GlcCer 40:1;O2

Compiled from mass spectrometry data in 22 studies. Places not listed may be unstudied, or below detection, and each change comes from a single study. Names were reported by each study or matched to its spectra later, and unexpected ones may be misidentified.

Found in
• blood plasma (Homo sapiens): 5 studies
• peritoneal macrophages (Mus musculus): 2 studies
• bone marrow-derived macrophages (Mus musculus): 2 studies
• uterine flush (Bos taurus): 1 study
• duodenum (Canis lupus familiaris): 1 study
• ileum (Canis lupus familiaris): 1 study
• colon (Canis lupus familiaris): 1 study
• rectum (Canis lupus familiaris): 1 study
• MDA-MB-468 cells (Homo sapiens): 1 study
• blood serum (Homo sapiens): 1 study
• SKOV3IP1 cells (Homo sapiens): 1 study
• urine (Homo sapiens): 1 study
• kidney (Homo sapiens): 1 study
• K562 cells (Homo sapiens): 1 study
• liver (Homo sapiens): 1 study
• umbilical cord blood plasma (Homo sapiens): 1 study
• cord blood plasma (Homo sapiens): 1 study
• intestinal lumen (Homo sapiens): 1 study
• stool (Homo sapiens): 1 study
• juvenile whole animal (Metacarcinus magister): 1 study
• gastric antrum (Mus musculus): 1 study
• gastric corpus (Mus musculus): 1 study
• blood serum (Mus musculus): 1 study
• blood serum (Mus musculus with Toxoplasma gondii): 1 study
• heart (Mus musculus): 1 study

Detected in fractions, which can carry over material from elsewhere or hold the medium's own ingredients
• culture medium (Cricetulus griseus): 1 study
• blood plasma, HDL (Homo sapiens): 1 study
• gastric antrum, isolated glands (Mus musculus): 1 study
• gastric corpus, isolated glands (Mus musculus): 1 study

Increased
• R92W-TnT mutant vs control — hearts of mice — 1.7-fold (n=8)
• 370 µM homocysteine for 48 h vs 100 µM methionine at 0 h — human MDA-MB-468 breast cancer cells — 1.8-fold (n=4)

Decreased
• Toxoplasma gondii infection (9 weeks) vs uninfected — serum of adult male C57BL/6 mice — 1.9-fold (n=8)
• focal segmental glomerulosclerosis vs healthy — human urine — 2.2-fold (n=9)

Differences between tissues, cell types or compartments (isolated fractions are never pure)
• bone marrow-derived macrophages vs resident peritoneal macrophages — Mus musculus — 3.6-fold higher (n=6)
• cord blood vs first trimester maternal plasma — Homo sapiens — 1.8-fold lower (n=44)